Serum paraoxonase/lactonase 3 (Pon3), Mus musculus

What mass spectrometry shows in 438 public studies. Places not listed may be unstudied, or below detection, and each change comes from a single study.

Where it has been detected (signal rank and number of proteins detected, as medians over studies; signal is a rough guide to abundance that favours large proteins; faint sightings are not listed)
  gonadal white adipocytes  rank 120 of 7600 (1 study)
  aortic root  rank 150 of 2400 (1 study)
  gonadal white adipose tissue  rank 110 of 1000 (1 study)
  liver-recruited macrophages  rank 240 of 4600 (1 study)
  cultured microglia  rank 320 of 7000 (1 study)
  gonadal adipose tissue  rank 350 of 6400 (1 study)
  intestinal epithelial cells  rank 400 of 7300 (1 study)
  subcutaneous white adipose tissue  rank 410 of 6100 (3 studies, 260 to 460)
  orthotopic ovarian tumor  rank 170 of 930 (1 study)
  alveolar type 2 cells  rank 360 of 3700 (1 study)
  subcutaneous adipose tissue  rank 480 of 6200 (2 studies, 260 to 700)
  nucleus pulposus  rank 420 of 4300 (1 study)
  J774A.1 cells  rank 520 of 5900 (1 study)
  superior mesenteric artery  rank 330 of 2400 (1 study)
  microglia  rank 540 of 6000 (9 studies, middle half 490 to 720)
  lymph node fibroblastic reticular cells  rank 370 of 2800 (1 study)
  thoracic aorta  rank 670 of 7900 (1 study)
  brain endothelial cells  rank 550 of 4900 (4 studies, 310 to 840)
  alveolar macrophages  rank 520 of 4000 (1 study)
  visceral adipose tissue  rank 660 of 6300 (2 studies, 270 to 1100)
  pancreas  rank 580 of 4800 (4 studies, 520 to 680)
  bronchoalveolar lavage fluid  rank 370 of 1900 (2 studies, 170 to 570)
  brown adipose tissue  rank 540 of 3800 (12 studies, middle half 490 to 600)
  adipose tissue  rank 720 of 6500 (1 study)
  aorta  rank 530 of 3600 (5 studies, 260 to 620)
  submandibular gland  rank 550 of 3900 (1 study)
  bone marrow-derived dendritic cells (Mus musculus with Murine coronavirus)  rank 450 of 2600 (1 study)
  splenic red pulp macrophages  rank 750 of 6400 (1 study)
  rectus femoris muscle  rank 500 of 2700 (1 study)
  Paneth cells (Mus musculus with Salmonella enterica)  rank 660 of 4600 (1 study)
  epididymal white adipose tissue  rank 700 of 4800 (5 studies, 270 to 770)
  colon epithelial cells  rank 770 of 5800 (4 studies, 580 to 1500)
  intestinal crypt (Paneth cell-enriched)  rank 320 of 1000 (1 study)
  peritoneal macrophages  rank 850 of 6800 (1 study)
  Paneth cells  rank 710 of 4600 (1 study)
  lung  rank 750 of 5000 (21 studies, middle half 460 to 870)
  sublingual gland  rank 660 of 3900 (1 study)
  MIN6 cells  rank 590 of 3000 (1 study)
  Y1 cells  rank 670 of 3400 (1 study)
  primary hepatocytes  rank 870 of 4900 (2 studies, 700 to 1000)
  lacrimal gland  rank 480 of 1500 (1 study)
  bone marrow-derived macrophages (Mus musculus with Mycobacterium avium)  rank 580 of 2100 (1 study)
  small intestine epithelium  rank 830 of 4200 (2 studies, 790 to 870)
  calvarial osteoblasts  rank 900 of 4800 (1 study)
  pericytes  rank 930 of 5000 (1 study)
  pancreatic islets  rank 1000 of 5700 (6 studies, 460 to 1800)
  colon epithelium (Mus musculus with Citrobacter rodentium)  rank 1000 of 6300 (1 study)
  gastric epithelial cells  rank 890 of 4400 (1 study)
  trachea  rank 480 of 1300 (1 study)
  macrophages  rank 1000 of 5500 (2 studies, 820 to 1200)
  proximal colon  rank 1100 of 5900 (1 study)
  liver  rank 980 of 4800 (90 studies, middle half 780 to 1200)
  small intestine  rank 1100 of 6000 (2 studies, 710 to 1600)
  RAW264.7 cells  rank 1100 of 5100 (4 studies, 780 to 1400)
  reprogrammed hepatocytes  rank 920 of 3800 (1 study)
  quadriceps muscle  rank 830 of 3100 (3 studies, 670 to 840)
  mesangial cells  rank 910 of 3500 (1 study)
  small mesenteric artery  rank 520 of 1100 (1 study)
  spinal cord macrophages  rank 1500 of 8400 (1 study)
  liver sinusoidal endothelial cells  rank 1300 of 6500 (1 study)
  skeletal muscle  rank 920 of 3300 (13 studies, middle half 690 to 1300)
  distal colon  rank 1300 of 6000 (1 study)
  aortic arch  rank 720 of 1900 (2 studies, 480 to 970)
  IMG microglial cells  rank 1500 of 7700 (2 studies, 1300 to 1700)
  gastrocnemius muscle  rank 940 of 3100 (6 studies, 690 to 1300)
  bone marrow-derived macrophages  rank 1100 of 4300 (12 studies, middle half 680 to 1400)
  muscle stem cells  rank 1400 of 5900 (2 studies, 760 to 1900)
  blood plasma  rank 580 of 1100 (3 studies, 400 to 850)
  stomach  rank 1600 of 7700 (3 studies, 1100 to 2400)
  osteoclasts  rank 1100 of 3400 (1 study)
  N9 microglia  rank 1400 of 6300 (1 study)
  kidney glomerulus  rank 1700 of 8800 (1 study)
  cecum  rank 1200 of 4200 (1 study)
  hepatocytes  rank 1200 of 3900 (5 studies, 420 to 2200)
  intestinal crypts  rank 1100 of 3800 (2 studies, 380 to 1900)
  tibialis anterior muscle  rank 920 of 2400 (2 studies, 720 to 1100)
  BMA3.1A7 cells  rank 1400 of 5500 (1 study)
  Hoxb8-derived macrophages  rank 1400 of 5100 (2 studies, 700 to 2000)
  ileum  rank 1500 of 6100 (1 study)
  TtT/GF cells  rank 870 of 2000 (1 study)
  fibroblasts  rank 1800 of 7900 (1 study)
  pulmonary artery smooth muscle cells  rank 940 of 2200 (1 study)
  large intestine  rank 1700 of 7300 (1 study)
  forebrain  rank 1800 of 7600 (1 study)
  bone marrow-derived dendritic cells  rank 1200 of 2900 (2 studies, 430 to 1900)
  jejunum  rank 1600 of 5400 (3 studies, 930 to 2200)
  middle cerebral artery  rank 710 of 1100 (1 study)
  liver endothelial cells  rank 1400 of 4100 (1 study)
  soleus muscle  rank 1500 of 4800 (5 studies, 1000 to 1700)
  muscle  rank 1300 of 3500 (2 studies, 940 to 1700)
  cardiac outflow tract  rank 1700 of 6200 (1 study)
  colon  rank 1400 of 3700 (10 studies, middle half 1200 to 1500)
  cortical GFP-negative cells  rank 1400 of 3900 (2 studies, 830 to 2000)
  type II pneumocytes  rank 920 of 1600 (1 study)
  dorsal root ganglion macrophages  rank 980 of 1900 (1 study)
  right ventricle  rank 1700 of 5000 (2 studies, 1200 to 2200)
  glomerular endothelial cells  rank 1500 of 4000 (1 study)
  astrocytes  rank 2000 of 6800 (2 studies, 760 to 3300)
  mast cells  rank 2000 of 6600 (1 study)
  BV-2 cells  rank 2000 of 6100 (4 studies, 540 to 3000)
  primary myoblasts  rank 1800 of 5000 (2 studies, 1700 to 1900)
  preosteoclasts  rank 1900 of 5600 (1 study)
  tendon  rank 1600 of 3600 (1 study)
  lung tumor  rank 1800 of 5000 (2 studies, 1700 to 2000)
  lineage-negative bone marrow cells  rank 1600 of 4000 (1 study)
  sciatic nerve  rank 2100 of 6700 (4 studies, 1400 to 3600)
  leukemia stem cells  rank 2000 of 6100 (2 studies, 1300 to 2800)
  spleen  rank 2200 of 7000 (10 studies, middle half 1700 to 2900)
  cardiomyocytes  rank 2000 of 5800 (2 studies, 1400 to 2700)
  intestine  rank 2100 of 6000 (4 studies, 400 to 2300)
  prostate  rank 1500 of 3100 (2 studies, 1300 to 1700)
  intestinal organoids  rank 2000 of 5300 (2 studies, 1900 to 2000)
  bEnd.3 cells  rank 2000 of 5300 (2 studies, 1300 to 2600)
  skin fibroblasts  rank 2000 of 5400 (1 study)
  immortalized macrophages  rank 1900 of 4900 (1 study)
  tenocytes  rank 2100 of 6200 (1 study)
  heart left ventricle  rank 2000 of 5000 (3 studies, 1200 to 2500)
  triceps brachii muscle  rank 1200 of 2000 (1 study)
  MH22a cells  rank 2200 of 6300 (1 study)
  testis  rank 2000 of 5200 (7 studies, 880 to 4100)
  granulosa cells  rank 1600 of 3200 (1 study)
  embryonic fibroblasts  rank 2300 of 6500 (16 studies, middle half 1900 to 3000)
  paw skin  rank 2400 of 6900 (2 studies, 1800 to 2900)
  Hepa 1-6 cells  rank 2500 of 7800 (1 study)
  skeletal muscle fibers  rank 1200 of 1800 (1 study)
  ovary  rank 2400 of 6900 (2 studies, 2300 to 2500)
  heart  rank 2100 of 4600 (19 studies, middle half 1800 to 2300)
  peritoneal mast cells  rank 2100 of 4700 (1 study)
  lung neutrophils  rank 1900 of 4000 (2 studies, 1100 to 2800)
  B16-F10 cells  rank 2600 of 7400 (1 study)
  olfactory bulb  rank 1700 of 2800 (1 study)
  hepatoma cells  rank 2900 of 8600 (1 study)
  circle of Willis  rank 2000 of 4000 (1 study)
  kidney tubules  rank 2500 of 6100 (2 studies, 2100 to 2900)
  bone marrow  rank 2900 of 7600 (2 studies, 1900 to 3800)
  left ventricle  rank 2400 of 4900 (3 studies, 1200 to 2500)
  right atrium  rank 2500 of 5500 (2 studies, 1900 to 3200)
  blood basophils  rank 2100 of 3700 (1 study)
  mammary xenograft tumor (Homo sapiens with Mus musculus)  rank 3100 of 8100 (1 study)
  mIMCD-3 cells  rank 2500 of 5100 (2 studies, 1900 to 3200)
  peritoneal exudate cells  rank 2500 of 4700 (1 study)
  AML12 cells  rank 2700 of 5800 (2 studies, 2600 to 2800)
  pancreatic cancer organoids  rank 2600 of 5100 (1 study)
  glomeruli  rank 3700 of 9700 (1 study)
  hematopoietic progenitor cells  rank 3000 of 6600 (1 study)
  C2C12 cells  rank 2900 of 6100 (2 studies, 2600 to 3200)
  B16 cells  rank 2900 of 5600 (1 study)
  glomerulus  rank 3000 of 6200 (4 studies, 2200 to 3800)
  cancer-associated fibroblasts  rank 2900 of 5500 (1 study)
  immortalized bone marrow-derived macrophages  rank 2700 of 4800 (4 studies, 920 to 3300)
  left atrium  rank 2800 of 5300 (2 studies, 2200 to 3400)
  kidney  rank 2900 of 5800 (17 studies, middle half 2000 to 3500)
  γδT17 cells  rank 3000 of 6100 (1 study)
  colon (Mus musculus with Citrobacter rodentium)  rank 2700 of 4700 (1 study)
  bone marrow neutrophils  rank 2300 of 3400 (1 study)
  NIH-3T3 cells  rank 3300 of 6800 (2 studies, 1900 to 4700)
  lung fibroblasts  rank 3400 of 7100 (1 study)
  neuroblastoma tumor  rank 3700 of 8200 (2 studies, 3400 to 4100)
  C2C12 myotubes  rank 3000 of 5400 (2 studies, 1700 to 4400)
  LLC cells  rank 3200 of 5500 (1 study)
  bone marrow inflammatory monocytes  rank 3600 of 6700 (1 study)
  podocytes  rank 3200 of 5500 (2 studies, 2000 to 4500)
  Ba/F3 cells  rank 3100 of 4900 (1 study)
  diaphragm  rank 3500 of 6100 (1 study)
  cortical astrocytes  rank 3600 of 6500 (1 study)
  lung adenocarcinoma cells  rank 3300 of 5500 (1 study)
  ML-1 cells  rank 3700 of 7000 (1 study)
  T cells  rank 3500 of 6100 (1 study)
  pancreatic epithelial cells  rank 3300 of 5400 (1 study)
  dentate gyrus  rank 3200 of 4700 (1 study)
  preCFU-E bone marrow progenitors  rank 3100 of 4400 (1 study)
  E0771 cells  rank 3600 of 6000 (1 study)
  dorsal root ganglion  rank 4300 of 7900 (3 studies, 2400 to 4600)
  anterior presomitic mesoderm  rank 4300 of 7800 (1 study)
  CD4+ T cells  rank 4200 of 7100 (3 studies, 3700 to 4200)
  somites  rank 4400 of 7800 (1 study)
  small cell lung cancer cells  rank 3800 of 5700 (1 study)
  spermatogonia  rank 4300 of 7300 (1 study)
  spinal cord  rank 4300 of 6900 (1 study)
  blood myeloid cells  rank 4000 of 6000 (1 study)
  blood progenitor cells  rank 4800 of 8300 (1 study)
  brain  rank 4400 of 6500 (4 studies, 2400 to 7000)
  pancreatic cancer cells  rank 4700 of 7100 (1 study)
  B cells  rank 5000 of 7500 (1 study)
  cerebral cortex  rank 5400 of 8600 (1 study)
  posterior presomitic mesoderm  rank 5300 of 7800 (1 study)

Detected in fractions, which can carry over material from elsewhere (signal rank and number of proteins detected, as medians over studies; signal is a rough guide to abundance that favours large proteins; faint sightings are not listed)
  lung, extracellular vesicles  rank 52 of 2600 (1 study)
  adipocytes, extracellular vesicles  rank 52 of 1800 (1 study)
  blood serum, LDL  rank 77 of 400 (1 study)
  gonadal white adipocytes, culture medium  rank 350 of 6900 (1 study)
  J774 macrophages, light membranes  rank 350 of 3100 (1 study)
  lung, integral membranes  rank 300 of 2200 (1 study)
  blood serum, HDL  rank 180 of 610 (1 study)
  liver, membranes  rank 440 of 3500 (1 study)
  dental epithelium, cytoplasm  rank 220 of 790 (1 study)
  primary hepatocytes, insoluble fraction  rank 420 of 2200 (1 study)
  bone marrow-derived dendritic cells, phagosomes  rank 460 of 2300 (1 study)
  skeletal muscle, integral membranes  rank 320 of 1100 (1 study)
  liver, mitochondria  rank 490 of 2500 (2 studies, 360 to 620)
  skeletal muscle, soluble fraction  rank 560 of 3100 (1 study)
  urinary bladder, integral membranes  rank 440 of 1800 (1 study)
  gastrocnemius muscle, soluble fraction  rank 740 of 4300 (1 study)
  dental epithelium, nucleus  rank 500 of 2000 (1 study)
  bone marrow-derived macrophages, phagosomes  rank 520 of 2100 (1 study)
  lung, nuclear extract  rank 970 of 7400 (1 study)
  small intestinal epithelial cells, membranes  rank 910 of 6400 (1 study)
  brain microvessels, microvascular fragments  rank 1200 of 9100 (1 study)
  liver, cytoplasm  rank 1000 of 6600 (1 study)
  brown adipose tissue, mitochondria  rank 860 of 4300 (1 study)
  brown adipocytes, mitochondria  rank 850 of 3200 (1 study)
  liver, nuclear extract  rank 1300 of 6500 (1 study)
  hepatic stellate cells, membranes  rank 1100 of 3900 (1 study)
  bone marrow, membranes  rank 1700 of 8500 (1 study)

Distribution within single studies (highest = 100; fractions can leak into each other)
  mesangial cells 100, glomerular endothelial cells 49, podocytes 24
  liver 100, kidney 15, brain 11
  intestinal crypt (Paneth cell-enriched) 100, intestinal villus 33, intestinal smooth muscle 17
  lung 100, kidney 3, spleen 1
  cultured microglia 100, microglia 56, BV-2 cells 43
  liver 100, kidney 24, brain 20
  gonadal adipose tissue 100, subcutaneous white adipose tissue 81, lung 62, small intestine 36, down to brain 3
  sciatic nerve 100, paw skin 72, dorsal root ganglion 19, dorsal spinal cord 11
  fractions of 4T1 cells: 2800 g pellet 100, motile vesicles 50, large extracellular vesicles 24, blebbisomes 23, down to small extracellular vesicles 4

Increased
  mouse Ba/F3 cells expressing FLT3-ITD with the insertion in the juxtamembrane domain | quizartinib (24 h) vs untreated | 1.9x (n=4)
  cytoplasmic fraction of bone marrow cells from INR leukemic mice co-cultured with bone marrow endothelial cells | Compound 27 Elovl1 inhibitor (5 days) vs vehicle | 2.1x (n=3)
  membrane fraction of bone marrow cells from INR leukemic mice co-cultured with bone marrow endothelial cells | Compound 27 Elovl1 inhibitor (7 days) vs vehicle | 1.8x (n=3)
  sorted CD45-intermediate B220-intermediate IgM-negative pro- and pre-B cell precursors from bone marrow of mice | leukemia with heterozygous mutant IL7R vs control pro/pre-B cells | 3.6x (n=3)
  primary CD4+ T cells from mice transduced with an empty vector | CD3/CD28 activation for 48 h vs non-stimulated, empty vector | quantified only in Control 48 h (n=4)
  mouse CD8 T cells activated and expanded in culture for 8 days | SGC-0946 vs DMSO | 1.6x (n=4)
  corpus callosum of mice | lysolecithin lesion at 7 dpi vs no injection | quantified only in 7 dpi (n=4)
  corpus callosum of mice | lysolecithin lesion at 14 dpi vs no injection | quantified only in 14 dpi (n=5)
  mouse embryonic fibroblasts and early iPSC colonies during reprogramming with Yamanaka factors | CYLD-deficient vs wild-type, day 3 of reprogramming | 3x (n=3)
  mouse EPP2 pancreatic cancer cells with doxycycline-induced Cas9 | Ctu1 knockout vs control, both with 50 nM rapamycin | 2.6x (n=5)
  mouse EPP2 pancreatic cancer cells with doxycycline-induced Cas9 | Elp3 knockout vs control, both with 50 nM rapamycin | 2.1x (n=5)
  mouse EPP2 pancreatic cancer cells with doxycycline-induced Cas9 | 50 nM rapamycin (40 h) vs DMSO in Ctu1 knockout cells | 1.6x (n=5)
  heart tissue of mice | heterozygous Chchd10 mutant knock-in vs wild type | 1.4x (n=4)
  Slc33a1 knockout KPK mouse lung cancer cells | Slc33a1 knockout with empty vector vs Slc33a1 cDNA add-back | 1.6x (n=3)
  livers of 5-week-old HyD-LIR flox/flox mice | hepatocyte-specific HyD-LIR-Venus expression (Alb-Cre) vs HyD-LIR flox/flox control without Cre | 2.4x
  peptidisc membrane protein library from liver of mice | high-fat diet with ethanol in drinking water vs untreated | 1.9x (n=3)
  cytoplasmic fraction of livers from 3-month-old C57BL/6 mice | hepatocyte-specific Atg7 knockout vs control | 2.7x
  cytoplasmic fraction of livers from 3-month-old C57BL/6 mice | hepatocyte Atg7 knockout with p62 S351A vs control | 2.4x
  cytoplasmic fraction of livers from 3-month-old C57BL/6 mice | hepatocyte Atg7 knockout with p62 T352A vs control | 2.2x
  cultured primary mouse mast cells | IgE, IL-4 and IL-33 vs untreated | 2x (n=4)
  matrix vesicles isolated from extracellular matrix of MC3T3-E1 mouse osteoblast cultures | day 21 vs day 7 of osteogenic differentiation | 1.3x (n=3)
  mouse MH22a hepatoma cells | tirapazamine-resistant subline (kept in 5 µM tirapazamine) vs parental line | 1.5x (n=3)
  pancreatic islets of female mice | beta-cell Vps41 knockout vs floxed control | 1.8x (n=3)
  sciatic nerve of C57BL/6J mice | 14-week-old vs 4-week-old females | 2.7x (n=3)
  murine T cells | hypoxia vs normoxia, wild type | 2.1x (n=4)
  testes of adult mice | Mov10l1 conditional knockout vs littermate control | 1.8x (n=5)

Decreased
  B cells purified from lymph nodes of adult C57BL/6 mice | anti-IgM + anti-CD40 + IL-4 (40 h) vs naive | 2.8x (n=3)
  B cells purified from lymph nodes of adult C57BL/6 mice | anti-IgM + IL-4 (40 h) vs naive | 1.9x (n=3)
  blood serum of adult male C57BL/6JCrl mice | adenine-induced chronic kidney disease vs control diet, both vehicle-treated | 2.1x (n=5)
  brown adipose tissue of mice | Emc3 knockout vs floxed control | 1.6x (n=3)
  EpCAM+ colonic epithelial cells sorted from distal colon of C57BL/6 mice | wild-type C. rodentium-attached cells (6 dpi) vs uninfected | 1.4x (n=3)
  gastrocnemius muscle of adult male mice | muscle-specific Taz knockout vs wild type, both on high-fat control diet | 1.7x (n=5)
  gastrocnemius muscle of adult male mice | muscle-specific Taz knockout vs wild type, both on high-fat diet with fish oil | 1.7x (n=4)
  gastrocnemius muscle of adult male mice | COX10 knockout vs wild type | 2.6x (n=3)
  liver of mice | liver-specific Lonp1 knockout vs wild type | 1.5x (n=3)
  lung tissue of mice | bleomycin vs saline, in Vcan heterozygous mice | 1.5x (n=3)
  lung of adult C57BL/6J mice | bleomycin (21 days) vs PBS, in wild type | 1.3x (n=3)
  purified monocytic myeloid-derived suppressor cells differentiated ex vivo from bone marrow of C57BL/6 mice vs ex vivo differentiated bone marrow-derived myeloid cells of C57BL/6 mice cultured in B16F0-MCSF conditioned medium | monocytic MDSC vs TAM | 8.3x (n=3)
  superior mesenteric artery of 14-week-old mice | smooth muscle-specific LRP1 knockout vs wild type | 2x (n=4)
  visceral white adipose tissue of adult male C57BL/6 mice | high-fat diet vs control diet | 1.6x (n=6)

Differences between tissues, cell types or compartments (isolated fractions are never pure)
  extracellular vesicles from mouse 4T1 breast cancer cells | MoVes vs small EVs | 15x higher (n=3)
  extracellular vesicles from mouse 4T1 breast cancer cells | MoVes vs large EVs | 1.8x higher (n=3)
  Mus musculus | brain capillary fraction vs whole brain lysate | 11x higher (n=4)
  Mus musculus | isolated brain endothelial cells vs full brain tissue | 37x higher (n=4)
  Mus musculus | GFP-positive interneurons vs GFP-negative cells, both from sham mice | quantified only in Sham GFP- (n=6)
  Mus musculus | GFP-positive interneurons vs GFP-negative cells, both sham | quantified only in GFP- sham (n=6)
  Mus musculus | cTECs vs mTECs | 1.7x lower (n=3)
  Mus musculus | dorsal spinal cord vs dorsal root ganglia | 1.7x lower (n=6)
  laser-capture microdissected regions of mouse small intestine | crypt region (Paneth cell-enriched) vs villi | 3x higher (n=3)
  laser-capture microdissected regions of mouse small intestine | crypt region (Paneth cell-enriched) vs smooth muscle | 6.1x higher (n=3)
  Mus musculus | kidney vs brain | 1.4x higher (n=2)
  Mus musculus nuclear extract | kidney vs liver, ZT4 | 7.8x lower (n=3)
  Mus musculus nuclear extract | kidney vs liver, ZT7 | 8x lower (n=3)
  Mus musculus nuclear extract | kidney vs liver, ZT10 | 5.7x lower (n=3)
  hepatocytes sorted by CD73 and E-cadherin from mouse liver | lobule layer 8 vs lobule layer 1 | 1.8x lower (n=5)
  Mus musculus | liver vs brain | 9.2x higher (n=2)
  Mus musculus liver | pericentric heterochromatin vs whole nuclei, liver | 95x lower (n=3)
  Mus musculus | liver vs brain | 4.9x higher (n=2)
  Mus musculus | lung vs kidney | 25x higher (n=3)
  Mus musculus membranes | lung vs liver | 2.5x higher (n=3)
  Mus musculus nuclear extract | lung vs liver, ZT7 | 2.1x higher (n=3)
  Mus musculus | mesangial cells vs endothelial cells | 2.1x higher (n=5)
  Mus musculus | pDC vs cDC1 | 2.9x higher (n=4)
  Mus musculus | podocytes vs endothelial cells | 2x lower (n=5)
  Mus musculus | epithelial cell-enriched fraction vs whole jejunum tissue | 1.9x higher (n=9)
  soleus muscle of mice, dissected into parts | tendon vs central muscle | 4.8x higher (n=4)
  soleus muscle of mice, dissected into parts | tendon vs muscle-tendon junction | 6.8x higher (n=4)